Elocl1, Elongin-C, Rattus norvegicus

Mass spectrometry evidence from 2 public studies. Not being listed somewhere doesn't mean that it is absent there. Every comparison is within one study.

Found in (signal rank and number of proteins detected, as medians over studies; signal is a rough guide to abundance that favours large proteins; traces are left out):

  bone marrow mesenchymal stromal cells — no. 3400 of 7300 (1 study)
  primitive heart tube — no. 4700 of 7100 (1 study)
  heart primordium — no. 4900 of 7200 (1 study)